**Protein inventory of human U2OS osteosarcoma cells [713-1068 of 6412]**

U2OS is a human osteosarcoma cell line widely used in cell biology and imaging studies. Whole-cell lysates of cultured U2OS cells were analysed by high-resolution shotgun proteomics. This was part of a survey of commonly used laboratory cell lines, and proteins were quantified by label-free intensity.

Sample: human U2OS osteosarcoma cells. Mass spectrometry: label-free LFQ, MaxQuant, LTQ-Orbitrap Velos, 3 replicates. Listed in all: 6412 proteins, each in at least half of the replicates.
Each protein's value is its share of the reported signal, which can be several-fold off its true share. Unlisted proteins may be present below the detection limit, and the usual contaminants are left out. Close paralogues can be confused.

gene	protein_id	description	abundance (ppm)
EPHA2	P29317	Ephrin type-A receptor 2	340
MYDGF	Q969H8	Myeloid-derived growth factor	340
SMARCA5	O60264	SWI/SNF-related matrix-associated actin-dependent regulator of chromatin subfamily A member 5	340
NLN	Q9BYT8	Neurolysin, mitochondrial	340
PGM2	Q96G03	Phosphopentomutase	340
PCMT1	P22061	Protein-L-isoaspartate(D-aspartate) O-methyltransferase	330
MAGEB2	O15479	Melanoma-associated antigen B2	330
DRG1	Q9Y295	Developmentally-regulated GTP-binding protein 1	330
CPSF3	Q9UKF6	Cleavage and polyadenylation specificity factor subunit 3	330
SMARCC2	Q8TAQ2	SWI/SNF complex subunit SMARCC2	330
PBRM1	Q86U86	Protein polybromo-1	330
EIF3E	P60228	Eukaryotic translation initiation factor 3 subunit E	330
ABCE1	P61221	ATP-binding cassette sub-family E member 1	330
DNMT1	P26358	DNA (cytosine-5)-methyltransferase 1	330
NCKAP1	Q9Y2A7	Nck-associated protein 1	330
DNAJB1	P25685	DnaJ homolog subfamily B member 1	330
MIF	P14174	Macrophage migration inhibitory factor	330
OGDH	Q02218	2-oxoglutarate dehydrogenase complex component E1	330
ECPAS	Q5VYK3	Proteasome adapter and scaffold protein ECM29	330
ARF4	P18085	ADP-ribosylation factor 4	330
EIF2AK2	P19525	Interferon-induced, double-stranded RNA-activated protein kinase	330
PCNA	P12004	Proliferating cell nuclear antigen	330
TRIO	O75962	Triple functional domain protein	330
CBX5	P45973	Chromobox protein homolog 5	330
MCM7	P33993	DNA replication licensing factor MCM7	330
RPL7A	P62424	Large ribosomal subunit protein eL8	330
NCAPG	Q9BPX3	Condensin complex subunit 3	330
SEC13	P55735	Protein SEC13 homolog	330
NNT	Q13423	NAD(P) transhydrogenase, mitochondrial	330
CS	O75390	Citrate synthase, mitochondrial	320
DDX6	P26196	Probable ATP-dependent RNA helicase DDX6	320
PSMB3	P49720	Proteasome subunit beta type-3	320
BAZ1B	Q9UIG0	Tyrosine-protein kinase BAZ1B	320
PSMC3	P17980	26S proteasome regulatory subunit 6A	320
STAT1	P42224	Signal transducer and activator of transcription 1-alpha/beta	320
PTGES3	Q15185	Prostaglandin E synthase 3	320
TRMT10C	Q7L0Y3	tRNA methyltransferase 10 homolog C	320
ABCF1	Q8NE71	ATP-binding cassette sub-family F member 1	320
TP53I3	Q53FA7	Quinone oxidoreductase PIG3	320
RCC2	Q9P258	Protein RCC2	320
RPL22	P35268	Large ribosomal subunit protein eL22	320
RPN2	P04844	Dolichyl-diphosphooligosaccharide--protein glycosyltransferase subunit 2	320
RPL17	P18621	Large ribosomal subunit protein uL22	320
SNRNP40	Q96DI7	U5 small nuclear ribonucleoprotein 40 kDa protein	320
SIN3A	Q96ST3	Paired amphipathic helix protein Sin3a	320
GLO1	Q04760	Lactoylglutathione lyase	320
GSTM3	P21266	Glutathione S-transferase Mu 3	320
DHCR24	Q15392	Delta(24)-sterol reductase	320
MRPS5	P82675	Small ribosomal subunit protein uS5m	320
TJP1	Q07157	Tight junction protein 1	320
NRBP1	Q9UHY1	Nuclear receptor-binding protein	320
NAE1	Q13564	NEDD8-activating enzyme E1 regulatory subunit	320
PNPT1	Q8TCS8	Polyribonucleotide nucleotidyltransferase 1, mitochondrial	320
UROD	P06132	Uroporphyrinogen decarboxylase	320
ATG3	Q9NT62	Ubiquitin-like-conjugating enzyme ATG3	320
ACTR2	P61160	Actin-related protein 2	320
SMC4	Q9NTJ3	Structural maintenance of chromosomes protein 4	320
REXO2	Q9Y3B8	Oligoribonuclease, mitochondrial	320
EDC4	Q6P2E9	Enhancer of mRNA-decapping protein 4	320
MTPN	P58546	Myotrophin	310
NOC3L	Q8WTT2	Nucleolar complex protein 3 homolog	310
DDX19A	Q9NUU7	ATP-dependent RNA helicase DDX19A	310
PSMB5	P28074	Proteasome subunit beta type-5	310
U2AF2	P26368	Splicing factor U2AF 65 kDa subunit	310
OGFOD1	Q8N543	Prolyl 3-hydroxylase OGFOD1	310
RPL23	P62829	Large ribosomal subunit protein uL14	310
MCRIP1	C9JLW8	Mapk-regulated corepressor-interacting protein 1	310
PHPT1	Q9NRX4	14 kDa phosphohistidine phosphatase	310
NUP133	Q8WUM0	Nuclear pore complex protein Nup133	310
GOLGB1	Q14789	Golgin subfamily B member 1	310
DKC1	O60832	H/ACA ribonucleoprotein complex subunit DKC1	310
SF3B2	Q13435	Splicing factor 3B subunit 2	310
PCYOX1	Q9UHG3	Prenylcysteine oxidase 1	310
SUPT16H	Q9Y5B9	FACT complex subunit SPT16	310
SAFB	Q15424	Scaffold attachment factor B1	310
RAB5C	P51148	Ras-related protein Rab-5C	310
LRRC59	Q96AG4	Leucine-rich repeat-containing protein 59	310
IDH1	O75874	Isocitrate dehydrogenase [NADP] cytoplasmic	310
MYG1	Q9HB07	MYG1 exonuclease	310
EXOSC10	Q01780	Exosome complex component 10	310
ADSS2	P30520	Adenylosuccinate synthetase isozyme 2	310
RCC1	P18754	Regulator of chromosome condensation	310
AMPD2	Q01433	AMP deaminase 2	310
AHSA1	O95433	Activator of 90 kDa heat shock protein ATPase homolog 1	310
DHRS7	Q9Y394	Dehydrogenase/reductase SDR family member 7	310
RAD50	Q92878	DNA repair protein RAD50	300
HINT1	P49773	Adenosine 5'-monophosphoramidase HINT1	300
MRPL12	P52815	Large ribosomal subunit protein bL12m	300
CD9	P21926	CD9 antigen	300
USP15	Q9Y4E8	Ubiquitin carboxyl-terminal hydrolase 15	300
ATP6V1E1	P36543	V-type proton ATPase subunit E 1	300
GTPBP4	Q9BZE4	GTP-binding protein 4	300
SNX2	O60749	Sorting nexin-2	300
RPL32	P62910	Large ribosomal subunit protein eL32	300
UTP14A	Q9BVJ6	U3 small nucleolar RNA-associated protein 14 homolog A	300
TIGAR	Q9NQ88	Fructose-2,6-bisphosphatase TIGAR	300
COX4I1	P13073	Cytochrome c oxidase subunit 4 isoform 1, mitochondrial	300
SH3BGRL3	Q9H299	SH3 domain-binding glutamic acid-rich-like protein 3	300
AP1G1	O43747	AP-1 complex subunit gamma-1	300
MAGOH	P61326	Protein mago nashi homolog	300
PSPC1	Q8WXF1	Paraspeckle component 1	300
BAIAP2	Q9UQB8	BAR/IMD domain-containing adapter protein 2	300
TUBB8/TUBB8B	Q3ZCM7	Tubulin beta-8 chain	300
DHX30	Q7L2E3	ATP-dependent RNA helicase DHX30	300
RPL24	P83731	Large ribosomal subunit protein eL24	300
MPST	P25325	3-mercaptopyruvate sulfurtransferase	300
RNH1	P13489	Ribonuclease inhibitor	300
IDH3A	P50213	Isocitrate dehydrogenase [NAD] subunit alpha, mitochondrial	300
DNM1L	O00429	Dynamin-1-like protein	300
PSAT1	Q9Y617	Phosphoserine aminotransferase	300
FHL1	Q13642	Four and a half LIM domains protein 1	300
VPS13C	Q709C8	Intermembrane lipid transfer protein VPS13C	300
ZNF207	O43670	BUB3-interacting and GLEBS motif-containing protein ZNF207	300
UMPS	P11172	Uridine 5'-monophosphate synthase	290
XRN2	Q9H0D6	5'-3' exoribonuclease 2	290
TUBG1	P23258	Tubulin gamma-1 chain	290
FAM91A1	Q658Y4	Protein FAM91A1	290
TFAM	Q00059	Transcription factor A, mitochondrial	290
PALM2AKAP2	Q9Y2D5	PALM2-AKAP2 fusion protein	290
PABPC4	Q13310	Polyadenylate-binding protein 4	290
ALDH1B1	P30837	Aldehyde dehydrogenase X, mitochondrial	290
METAP1	P53582	Methionine aminopeptidase 1	290
TUBA1C	Q9BQE3	Tubulin alpha-1C chain	290
TUBB2A	Q13885	Tubulin beta-2A chain	290
ATAD3A	Q9NVI7	ATPase family AAA domain-containing protein 3A	290
IARS2	Q9NSE4	Isoleucine--tRNA ligase, mitochondrial	290
PPP1R12A	O14974	Protein phosphatase 1 regulatory subunit 12A	290
RBM39	Q14498	RNA-binding protein 39	290
CLUH	O75153	Clustered mitochondria protein homolog	290
GALE	Q14376	UDP-glucose 4-epimerase	290
MAP2K2	P36507	Dual specificity mitogen-activated protein kinase kinase 2	290
PLD6	Q8N2A8	Mitochondrial cardiolipin hydrolase	290
UBE4B	O95155	Ubiquitin conjugation factor E4 B	290
FTSJ3	Q8IY81	pre-rRNA 2'-O-ribose RNA methyltransferase FTSJ3	290
RNMT	O43148	mRNA cap guanine-N(7) methyltransferase	290
ARPC3	O15145	Actin-related protein 2/3 complex subunit 3	290
PSPH	P78330	Phosphoserine phosphatase	290
RPL38	P63173	Large ribosomal subunit protein eL38	290
PCBP2	Q15366	Poly(rC)-binding protein 2	290
MAP2K1	Q02750	Dual specificity mitogen-activated protein kinase kinase 1	290
RPS16	P62249	Small ribosomal subunit protein uS9	290
MC1R	Q01726	Melanocyte-stimulating hormone receptor	290
PCBD1	P61457	Pterin-4-alpha-carbinolamine dehydratase	290
RFC4	P35249	Replication factor C subunit 4	290
ARF6	P62330	ADP-ribosylation factor 6	290
NUP155	O75694	Nuclear pore complex protein Nup155	290
CLTA	P09496	Clathrin light chain A	290
SEPTIN10	Q9P0V9	Septin-10	290
RPL23A	P62750	Large ribosomal subunit protein uL23	280
ACO1	P21399	Cytoplasmic aconitate hydratase	280
NDUFA10	O95299	NADH dehydrogenase [ubiquinone] 1 alpha subcomplex subunit 10, mitochondrial	280
SMS	P52788	Spermine synthase	280
BCAP31	P51572	B-cell receptor-associated protein 31	280
RAB32	Q13637	Ras-related protein Rab-32	280
PMPCA	Q10713	Mitochondrial-processing peptidase subunit alpha	280
RPL9	P32969	Large ribosomal subunit protein uL6	280
PPP5C	P53041	Serine/threonine-protein phosphatase 5	280
CKB	P12277	Creatine kinase B-type	280
ACAT2	Q9BWD1	Acetyl-CoA acetyltransferase, cytosolic	280
RPL21	P46778	Large ribosomal subunit protein eL21	280
FADS2	O95864	Acyl-CoA 6-desaturase	280
RHOC	P08134	Rho-related GTP-binding protein RhoC	280
ERP44	Q9BS26	Endoplasmic reticulum resident protein 44	280
EIF3G	O75821	Eukaryotic translation initiation factor 3 subunit G	280
KHDRBS1	Q07666	KH domain-containing, RNA-binding, signal transduction-associated protein 1	280
NCAPH	Q15003	Condensin complex subunit 2	280
COPS3	Q9UNS2	COP9 signalosome complex subunit 3	280
UBE2C	O00762	Ubiquitin-conjugating enzyme E2 C	280
SMARCC1	Q92922	SWI/SNF complex subunit SMARCC1	280
NUDT21	O43809	Cleavage and polyadenylation specificity factor subunit 5	280
ARPC1B	O15143	Actin-related protein 2/3 complex subunit 1B	280
IPO9	Q96P70	Importin-9	280
BCAT1	P54687	Branched-chain-amino-acid aminotransferase, cytosolic	280
U2AF1	Q01081	Splicing factor U2AF 35 kDa subunit	280
ERH	P84090	Enhancer of rudimentary homolog	280
TPD52	P55327	Tumor protein D52	280
ITGB1	P05556	Integrin beta-1	280
FDPS	P14324	Farnesyl pyrophosphate synthase	280
PRIM1	P49642	DNA primase small subunit	280
AFG3L2	Q9Y4W6	Mitochondrial inner membrane m-AAA protease component AFG3L2	280
PANX1	Q96RD7	Pannexin-1	270
ITPA	Q9BY32	Inosine triphosphate pyrophosphatase	270
DNAJC13	O75165	DnaJ homolog subfamily C member 13	270
CCDC47	Q96A33	PAT complex subunit CCDC47	270
P4HA1	P13674	Prolyl 4-hydroxylase subunit alpha-1	270
POLR2A	P24928	DNA-directed RNA polymerase II subunit RPB1	270
ATP1B1	P05026	Sodium/potassium-transporting ATPase subunit beta-1	270
BIN1	O00499	Myc box-dependent-interacting protein 1	270
EIF4G2	P78344	Eukaryotic translation initiation factor 4 gamma 2	270
DEK	P35659	Protein DEK	270
PES1	O00541	Pescadillo homolog	270
HDAC2	Q92769	Histone deacetylase 2	270
GNAS	Q5JWF2	Guanine nucleotide-binding protein G(s) subunit alpha isoforms XLas	270
SSR4	P51571	Translocon-associated protein subunit delta	270
CPNE3	O75131	Copine-3	270
ERLIN2	O94905	Erlin-2	270
STOML2	Q9UJZ1	Stomatin-like protein 2, mitochondrial	270
MRPS23	Q9Y3D9	Small ribosomal subunit protein mS23	270
GGH	Q92820	Gamma-glutamyl hydrolase	270
RPS10/RPS10P5	P46783	Small ribosomal subunit protein eS10	270
ATP6V1A	P38606	V-type proton ATPase catalytic subunit A	270
APEH	P13798	Acylamino-acid-releasing enzyme	270
NQO1	P15559	NAD(P)H dehydrogenase [quinone] 1	270
MOB1A	Q9H8S9	MOB kinase activator 1A	270
PCK2	Q16822	Phosphoenolpyruvate carboxykinase [GTP], mitochondrial	270
PSMB4	P28070	Proteasome subunit beta type-4	270
HDAC1	Q13547	Histone deacetylase 1	270
ANXA3	P12429	Annexin A3	270
PTK7	Q13308	Inactive tyrosine-protein kinase 7	270
RPL13	P26373	Large ribosomal subunit protein eL13	270
MANF	P55145	Mesencephalic astrocyte-derived neurotrophic factor	270
FHL3	Q13643	Four and a half LIM domains protein 3	260
RRP12	Q5JTH9	RRP12-like protein	260
DNAJC7	Q99615	DnaJ homolog subfamily C member 7	260
SNRPD3	P62318	Small nuclear ribonucleoprotein Sm D3	260
BMS1	Q14692	Ribosome biogenesis protein BMS1 homolog	260
UBA2	Q9UBT2	SUMO-activating enzyme subunit 2	260
MESD	Q14696	LRP chaperone MESD	260
GEMIN5	Q8TEQ6	Gem-associated protein 5	260
STAU1	O95793	Double-stranded RNA-binding protein Staufen homolog 1	260
CMPK1	P30085	UMP-CMP kinase	260
AQR	O60306	RNA helicase aquarius	260
TUBB4A	P04350	Tubulin beta-4A chain	260
TRMT5	Q32P41	tRNA (guanine(37)-N(1))-methyltransferase	260
HAT1	O14929	Histone acetyltransferase type B catalytic subunit	260
OXSR1	O95747	Serine/threonine-protein kinase OSR1	260
VPS26A	O75436	Vacuolar protein sorting-associated protein 26A	260
VPS35	Q96QK1	Vacuolar protein sorting-associated protein 35	260
GRB2	P62993	Growth factor receptor-bound protein 2	260
USP39	Q53GS9	Ubiquitin carboxyl-terminal hydrolase 39	260
CNOT1	A5YKK6	CCR4-NOT transcription complex subunit 1	260
SMU1	Q2TAY7	WD40 repeat-containing protein SMU1	260
RPAP3	Q9H6T3	RNA polymerase II-associated protein 3	260
RPL14	P50914	Large ribosomal subunit protein eL14	260
RNF20	Q5VTR2	E3 ubiquitin-protein ligase BRE1A	260
CYB5A	P00167	Cytochrome b5	260
LPP	Q93052	Lipoma-preferred partner	260
TBCE	Q15813	Tubulin-specific chaperone E	260
LARP4	Q71RC2	La-related protein 4	260
CLINT1	Q14677	Clathrin interactor 1	260
NUP107	P57740	Nuclear pore complex protein Nup107	260
SRP9	P49458	Signal recognition particle 9 kDa protein	260
PAIP1	Q9H074	Polyadenylate-binding protein-interacting protein 1	260
TPX2	Q9ULW0	Targeting protein for Xklp2	260
SBDS	Q9Y3A5	Ribosome maturation protein SBDS	260
MAT2B	Q9NZL9	Methionine adenosyltransferase 2 subunit beta	260
COMT	P21964	Catechol O-methyltransferase	260
RPL11	P62913	Large ribosomal subunit protein uL5	250
KLC1	Q07866	Kinesin light chain 1	250
ELAVL1	Q15717	ELAV-like protein 1	250
TIMM44	O43615	Mitochondrial import inner membrane translocase subunit TIM44	250
FAU	P62861	Ubiquitin-like FUBI-ribosomal protein eS30 fusion protein	250
TPP2	P29144	Tripeptidyl-peptidase 2	250
TBCA	O75347	Tubulin-specific chaperone A	250
SUGT1	Q9Y2Z0	Protein SGT1 homolog	250
GNL1	P36915	Guanine nucleotide-binding protein-like 1	250
SLC1A5	Q15758	Neutral amino acid transporter B(0)	250
CPSF1	Q10570	Cleavage and polyadenylation specificity factor subunit 1	250
AIFM2	Q9BRQ8	Ferroptosis suppressor protein 1	250
OCIAD2	Q56VL3	OCIA domain-containing protein 2	250
MORF4L1	Q9UBU8	Mortality factor 4-like protein 1	250
MDN1	Q9NU22	Midasin	250
PGRMC1	O00264	Membrane-associated progesterone receptor component 1	250
OXCT1	P55809	Succinyl-CoA:3-ketoacid coenzyme A transferase 1, mitochondrial	250
BRIX1	Q8TDN6	Ribosome biogenesis protein BRX1 homolog	250
GNPNAT1	Q96EK6	Glucosamine 6-phosphate N-acetyltransferase	250
RAB2A	P61019	Ras-related protein Rab-2A	250
CCDC6	Q16204	Coiled-coil domain-containing protein 6	250
EIF3H	O15372	Eukaryotic translation initiation factor 3 subunit H	250
RRM2	P31350	Ribonucleoside-diphosphate reductase subunit M2	250
TOP1	P11387	DNA topoisomerase 1	250
CNN3	Q15417	Calponin-3	250
ZC3HAV1	Q7Z2W4	Zinc finger CCCH-type antiviral protein 1	250
TIMM23B/TIMM23	Q5SRD1	Mitochondrial import inner membrane translocase subunit Tim23B	250
GNB1	P62873	Guanine nucleotide-binding protein G(I)/G(S)/G(T) subunit beta-1	250
VAT1	Q99536	Synaptic vesicle membrane protein VAT-1 homolog	250
SEH1L	Q96EE3	Nucleoporin SEH1	250
SEC63	Q9UGP8	Translocation protein SEC63 homolog	250
NOC2L	Q9Y3T9	Nucleolar complex protein 2 homolog	250
UTRN	P46939	Utrophin	250
NUP98	P52948	Nuclear pore complex protein Nup98-Nup96	250
CNPY3	Q9BT09	Protein canopy homolog 3	250
SRSF9	Q13242	Serine/arginine-rich splicing factor 9	250
GET3	O43681	ATPase GET3	250
MVD	P53602	Diphosphomevalonate decarboxylase	250
ACAD9	Q9H845	Complex I assembly factor ACAD9, mitochondrial	250
PPIH	O43447	Peptidyl-prolyl cis-trans isomerase H	250
SAR1A	Q9NR31	Small COPII coat GTPase SAR1A	250
HSD17B11	Q8NBQ5	Estradiol 17-beta-dehydrogenase 11	250
AKR1B1	P15121	Aldo-keto reductase family 1 member B1	250
NUP85	Q9BW27	Nuclear pore complex protein Nup85	250
GRSF1	Q12849	G-rich sequence factor 1	250
MYL6	P60660	Myosin light polypeptide 6	240
POFUT1	Q9H488	GDP-fucose protein O-fucosyltransferase 1	240
ARHGAP1	Q07960	Rho GTPase-activating protein 1	240
RAC1	P63000	Ras-related C3 botulinum toxin substrate 1	240
PFAS	O15067	Phosphoribosylformylglycinamidine synthase	240
NOL11	Q9H8H0	Nucleolar protein 11	240
MTA2	O94776	Metastasis-associated protein MTA2	240
PDS5B	Q9NTI5	Sister chromatid cohesion protein PDS5 homolog B	240
PRRC2C	Q9Y520	Protein PRRC2C	240
NUDT1	P36639	Oxidized purine nucleoside triphosphate hydrolase	240
UBE2E3	Q969T4	Ubiquitin-conjugating enzyme E2 E3	240
LTN1	O94822	E3 ubiquitin-protein ligase listerin	240
RDX	P35241	Radixin	240
RPL26	P61254	Large ribosomal subunit protein uL24	240
CYB5B	O43169	Cytochrome b5 type B	240
VDAC1	P21796	Non-selective voltage-gated ion channel VDAC1	240
EIF2B1	Q14232	Translation initiation factor eIF2B subunit alpha	240
MACROH2A1	O75367	Core histone macro-H2A.1	240
COPS4	Q9BT78	COP9 signalosome complex subunit 4	240
SEC23IP	Q9Y6Y8	SEC23-interacting protein	240
THOP1	P52888	Thimet oligopeptidase	240
RPS23	P62266	Small ribosomal subunit protein uS12	240
SLC25A24	Q6NUK1	Mitochondrial adenyl nucleotide antiporter SLC25A24	240
MOV10	Q9HCE1	Helicase MOV-10	240
NOP16	Q9Y3C1	Nucleolar protein 16	240
PSME4	Q14997	Proteasome activator complex subunit 4	240
WASHC2C	Q9Y4E1	WASH complex subunit 2C	240
ARL8A	Q96BM9	ADP-ribosylation factor-like protein 8A	240
ACACA	Q13085	Acetyl-CoA carboxylase 1	240
TJP2	Q9UDY2	Tight junction protein 2	240
ABCF2	Q9UG63	ATP-binding cassette sub-family F member 2	240
AACS	Q86V21	Acetoacetyl-CoA synthetase	240
PACSIN2	Q9UNF0	Protein kinase C and casein kinase substrate in neurons protein 2	240
POLR1A	O95602	DNA-directed RNA polymerase I subunit RPA1	240
PEA15	Q15121	Astrocytic phosphoprotein PEA-15	240
ZMPSTE24	O75844	CAAX prenyl protease 1 homolog	240
RPL8	P62917	Large ribosomal subunit protein uL2	240
GNAI2	P04899	Guanine nucleotide-binding protein G(i) subunit alpha-2	240
RPL18A	Q02543	Large ribosomal subunit protein eL20	230
Q9NXW1	Q9NXW1	BJ-HCC-24 tumor antigen	230
IPO7	O95373	Importin-7	230
ME2	P23368	NAD-dependent malic enzyme, mitochondrial	230
JPT2	Q9H910	Jupiter microtubule associated homolog 2	230
UHRF1	Q96T88	E3 ubiquitin-protein ligase UHRF1	230
CRMP1	Q14194	Dihydropyrimidinase-related protein 1	230
CNP	P09543	2',3'-cyclic-nucleotide 3'-phosphodiesterase	230
BZW2	Q9Y6E2	eIF5-mimic protein 1	230
FDFT1	P37268	Squalene synthase	230
UTP18	Q9Y5J1	U3 small nucleolar RNA-associated protein 18 homolog	230
UPP1	Q16831	Uridine phosphorylase 1	230
HK2	P52789	Hexokinase-2	230
OSBP	P22059	Oxysterol-binding protein 1	230
ALDH2	P05091	Aldehyde dehydrogenase, mitochondrial	230
IL18	Q14116	Interleukin-18	230
CYB5R3	P00387	NADH-cytochrome b5 reductase 3	230
ACSL3	O95573	Fatty acid CoA ligase Acsl3	230
FBXL18	Q96ME1	F-box/LRR-repeat protein 18	230
WDR3	Q9UNX4	WD repeat-containing protein 3	230
TOMM22	Q9NS69	Mitochondrial import receptor subunit TOM22 homolog	230
PPCS	Q9HAB8	Phosphopantothenate--cysteine ligase	230
PFDN5	Q99471	Prefoldin subunit 5	230
TMX3	Q96JJ7	Protein disulfide-isomerase TMX3	230
RPL34	P49207	Large ribosomal subunit protein eL34	230
ACSL4	O60488	Long-chain-fatty-acid--CoA ligase 4	230